NIC2 (Nicotinamidase 2) in Arabidopsis thaliana

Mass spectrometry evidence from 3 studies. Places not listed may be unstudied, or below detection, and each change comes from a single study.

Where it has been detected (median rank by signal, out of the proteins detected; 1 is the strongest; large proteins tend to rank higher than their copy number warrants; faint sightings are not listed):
- seed [rank 1800 of 7800 (1 study)]

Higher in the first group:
- seeds of Arabidopsis thaliana accession Cvi-0 | imbibed (48 h) vs after-ripened seeds, monosomal fraction | 3.3x (n=3)
- Arabidopsis thaliana Col-0 plants | nitrogen starvation vs control with nitrogen | 1.8x (n=4)
- Arabidopsis thaliana plants | nitrogen starvation vs control with nitrogen, in atg5 knockout | 2.1x (n=4)